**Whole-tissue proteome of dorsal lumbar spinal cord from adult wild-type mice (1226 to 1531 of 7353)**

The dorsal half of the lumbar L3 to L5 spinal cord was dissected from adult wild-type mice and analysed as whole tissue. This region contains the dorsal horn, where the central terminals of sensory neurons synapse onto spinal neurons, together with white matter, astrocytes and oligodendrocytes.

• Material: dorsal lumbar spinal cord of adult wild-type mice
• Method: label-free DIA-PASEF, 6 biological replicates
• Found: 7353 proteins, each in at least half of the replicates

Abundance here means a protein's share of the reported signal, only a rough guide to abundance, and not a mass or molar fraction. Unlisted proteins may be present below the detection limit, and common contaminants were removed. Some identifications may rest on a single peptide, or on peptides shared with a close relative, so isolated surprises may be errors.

rank,gene,amount (ppm),found_in
1226,Ociad1,140,6/6
1227,Gpd1l,140,6/6
1228,Dnajc11,140,6/6
1229,Myh9,140,6/6
1230,Pin1,140,6/6
1231,Vcl,140,6/6
1232,Sepsecs,140,6/6
1233,Cdipt,140,6/6
1234,Fam171a2,140,6/6
1235,Dusp15,140,6/6
1236,Ap3d1,140,6/6
1237,Ndufb1,140,6/6
1238,Rpl29,140,6/6
1239,Mtarc2,140,6/6
1240,Anln,140,6/6
1241,Praf2,140,6/6
1242,Abcb7,140,6/6
1243,Ak4,140,6/6
1244,Dnaja2,140,6/6
1245,Psmc5,140,6/6
1246,Sacs,140,6/6
1247,Psma2,140,6/6
1248,Dock1/Dock5,140,6/6
1249,Amfr,140,6/6
1250,Pdlim4,140,6/6
1251,Srsf2,140,6/6
1252,Smndc1,140,6/6
1253,Hmgcs1,140,6/6
1254,Sugt1,140,6/6
1255,Fnbp1l,140,6/6
1256,Ctnnb1,140,6/6
1257,Kif3b,140,6/6
1258,Stoml2,140,6/6
1259,Actl6a,140,6/6
1260,Sos2,140,6/6
1261,Tmed9,140,6/6
1262,Tpm3,140,6/6
1263,Alg2,140,6/6
1264,Akr7a2,140,6/6
1265,Faf2,140,6/6
1266,Pa2g4,140,6/6
1267,Farp1,140,6/6
1268,Hibch,140,6/6
1269,Them4,130,6/6
1270,Tspan7,130,6/6
1271,Map1lc3a,130,6/6
1272,Rpl10,130,6/6
1273,Hmox2,130,6/6
1274,Gcsh,130,5/6
1275,Dhx9,130,6/6
1276,Lancl2,130,6/6
1277,Hsd17b11,130,6/6
1278,Ap1s2,130,6/6
1279,Gpx1,130,6/6
1280,Kars1,130,6/6
1281,Gstk1,130,6/6
1282,Dmtn,130,6/6
1283,Get3,130,6/6
1284,Ap3s1,130,6/6
1285,Pspc1,130,6/6
1286,Scp2,130,6/6
1287,Rnh1,130,6/6
1288,G3bp2,130,6/6
1289,Tpd52l2,130,6/6
1290,Btbd17,130,6/6
1291,Acad9,130,6/6
1292,Rpl21,130,6/6
1293,Pllp,130,6/6
1294,Pccb,130,6/6
1295,Rras/Rras2,130,6/6
1296,Dnajb4,130,6/6
1297,Git1,130,6/6
1298,Stxbp6,130,6/6
1299,Micos10,130,5/6
1300,Aqp1,130,6/6
1301,Ppp2r5e,130,6/6
1302,Them6,130,6/6
1303,Vcpip1,130,6/6
1304,Avil,130,6/6
1305,Srsf7,130,6/6
1306,Rogdi,130,6/6
1307,Pgrmc1,130,6/6
1308,Clec2l,130,6/6
1309,Ipo7,130,6/6
1310,Mtap,130,6/6
1311,Camkv,130,6/6
1312,Anxa7,130,6/6
1313,Ptma,130,6/6
1314,Tomm40,130,6/6
1315,Nmral1,130,6/6
1316,Hnrnph2,130,6/6
1317,Dock2,130,6/6
1318,Actr10,130,6/6
1319,Cpe,130,6/6
1320,Fxyd1,130,6/6
1321,Atad1,130,6/6
1322,Ethe1,130,6/6
1323,Dctn3,130,6/6
1324,Fnbp1,130,6/6
1325,Arfgap1,130,6/6
1326,Cyb5a,130,6/6
1327,Lrrc59,130,6/6
1328,Me2,130,6/6
1329,Daam2,130,6/6
1330,Nckap1,130,6/6
1331,Diras2,130,6/6
1332,Lonp1,130,6/6
1333,Nadk2,130,6/6
1334,Cst3,130,6/6
1335,Mtpn,130,6/6
1336,Gdpd1,130,6/6
1337,Gmps,130,6/6
1338,Ank3,130,6/6
1339,Ctnna2,130,6/6
1340,Gnal,130,6/6
1341,Nrcam,130,6/6
1342,Rbm39,130,6/6
1343,Srgap2,130,6/6
1344,Mapk8ip3/Spag9,130,6/6
1345,Fkbp8,130,6/6
1346,Ppif,130,6/6
1347,Erc1,130,6/6
1348,Arf6,130,6/6
1349,Acot9,130,6/6
1350,Psip1,130,6/6
1351,Slc7a10,130,6/6
1352,Hint2,130,6/6
1353,Cat,120,6/6
1354,Prxl2b,120,6/6
1355,Arfip2,120,6/6
1356,Atg3,120,6/6
1357,Ccdc47,120,6/6
1358,Atp6v1g1,120,6/6
1359,Serpina3k,120,6/6
1360,Arpc5,120,6/6
1361,Snx3,120,6/6
1362,Sub1,120,6/6
1363,Eci2,120,6/6
1364,Echdc1,120,6/6
1365,Traf3,120,6/6
1366,Nid1,120,6/6
1367,Emb,120,6/6
1368,Sh3glb1/Sh3glb2,120,6/6
1369,Acadvl,120,6/6
1370,Gprc5b,120,6/6
1371,Ssbp1,120,6/6
1372,Dctn4,120,6/6
1373,Cnn3,120,6/6
1374,Mtfr1l,120,6/6
1375,Csnk2a1,120,6/6
1376,Cntnap2,120,6/6
1377,Fech,120,6/6
1378,U2af1,120,6/6
1379,Kcna2,120,6/6
1380,Eif3a,120,6/6
1381,Pcp4,120,6/6
1382,Erp29,120,6/6
1383,Bag5,120,6/6
1384,Hyou1,120,6/6
1385,Cdh5,120,6/6
1386,Pycr2,120,6/6
1387,Lypla2,120,6/6
1388,Ppp1r14a,120,6/6
1389,Ostf1,120,6/6
1390,Lmnb2,120,6/6
1391,Pea15,120,6/6
1392,Smarcc2,120,6/6
1393,Tpp2,120,6/6
1394,Ppm1b,120,6/6
1395,Cab39,120,6/6
1396,Ubfd1,120,6/6
1397,Ddb1,120,6/6
1398,Ddx39a/Ddx39b,120,6/6
1399,Psmd13,120,6/6
1400,Rps10,120,6/6
1401,Prkar1a,120,6/6
1402,Rdx,120,6/6
1403,Arl3,120,6/6
1404,Lars1,120,6/6
1405,Rad23a/Rad23b,120,6/6
1406,Sult4a1,120,6/6
1407,Tbcd,120,6/6
1408,Aldh4a1,120,6/6
1409,Gmpr,120,6/6
1410,Rpl36,120,6/6
1411,Ap1m1,120,6/6
1412,Tmem30a,120,6/6
1413,Iglon5,120,6/6
1414,Tmx3,120,6/6
1415,Fdps,120,6/6
1416,Uchl3,120,6/6
1417,Ubr4,120,6/6
1418,Trappc3,120,6/6
1419,Mecp2,120,6/6
1420,Pi4ka,120,6/6
1421,Czib,120,6/6
1422,Ptpn11,120,6/6
1423,Wbp2,120,6/6
1424,Septin9,120,6/6
1425,Cab39l,120,6/6
1426,Nudt18,120,6/6
1427,Lin7c,120,6/6
1428,Tmem11,120,6/6
1429,Uck1,120,6/6
1430,Snph,120,6/6
1431,Dtd1,120,6/6
1432,Ap1g1,120,6/6
1433,Pdk2,120,6/6
1434,Srm,120,6/6
1435,Inpp1,120,6/6
1436,Map6d1,120,6/6
1437,Psmd11,120,6/6
1438,Psmd5,120,6/6
1439,Acadsb,120,6/6
1440,Wwc2,120,6/6
1441,Prkca,120,6/6
1442,Slc22a23,120,6/6
1443,Hnrnpul2,120,6/6
1444,Clip1,120,6/6
1445,Cul4b,120,6/6
1446,Kif5b,120,6/6
1447,Rpl32,120,6/6
1448,Gjb6,120,6/6
1449,Smim1,120,6/6
1450,Slc8a1,120,6/6
1451,Agpat3,120,6/6
1452,Huwe1,120,6/6
1453,Psmc2,120,6/6
1454,Mtx1,120,6/6
1455,Mtdh,120,6/6
1456,Agap3,120,6/6
1457,Cmtm5,120,6/6
1458,Hapln4,120,6/6
1459,Rexo2,120,6/6
1460,Fundc2,120,6/6
1461,Atic,120,6/6
1462,Eif5,120,6/6
1463,Uso1,120,6/6
1464,RTRAF,110,6/6
1465,Syncrip,110,6/6
1466,Myo18a,110,6/6
1467,Dynlrb1,110,6/6
1468,Slc25a20,110,6/6
1469,Tprg1l,110,6/6
1470,Usp9x,110,6/6
1471,Nans,110,6/6
1472,Ston2,110,6/6
1473,Ckm,110,6/6
1474,Aco1,110,6/6
1475,Acan,110,6/6
1476,Dpp3,110,6/6
1477,Dlg1,110,6/6
1478,Rsu1,110,6/6
1479,Plpp3,110,6/6
1480,Rap1b,110,6/6
1481,Bles03,110,6/6
1482,Sord,110,6/6
1483,Pnpo,110,6/6
1484,Clpp,110,6/6
1485,Psmd3,110,6/6
1486,Flii,110,6/6
1487,Psmc3,110,6/6
1488,Serbp1,110,6/6
1489,Sv2b,110,6/6
1490,Diras1,110,6/6
1491,Fyn/Yes1,110,6/6
1492,Clybl,110,6/6
1493,Kif1a/Kif1b/Kif1c,110,6/6
1494,Anks1b,110,6/6
1495,Romo1,110,6/6
1496,Mfn2,110,6/6
1497,Iqsec1,110,6/6
1498,Vps52,110,6/6
1499,Lamc1,110,6/6
1500,Lgi2,110,6/6
1501,Cpm,110,6/6
1502,Grin2c,110,5/6
1503,Chp1,110,6/6
1504,Akap12,110,6/6
1505,Slc1a4,110,6/6
1506,Rab23,110,6/6
1507,Mcu,110,6/6
1508,Rabggta,110,6/6
1509,Eif1a/Eif1ax,110,6/6
1510,Opa3,110,6/6
1511,Plxnb1,110,6/6
1512,Slc30a9,110,6/6
1513,Wasf3,110,6/6
1514,Pdk3,110,6/6
1515,Ssb,110,6/6
1516,Ipo5,110,6/6
1517,Ptprn2,110,6/6
1518,S100a1,110,6/6
1519,Cenpv,110,6/6
1520,Npc1,110,6/6
1521,Grpel1,110,6/6
1522,Gsk3b,110,6/6
1523,Ddx39b,110,6/6
1524,Smc3,110,6/6
1525,Apool,110,6/6
1526,Brsk2,110,6/6
1527,Stam,110,6/6
1528,Idi1,110,6/6
1529,Flna,110,6/6
1530,Mapk10/Mapk8/Mapk9,110,6/6
1531,Col1a1,110,6/6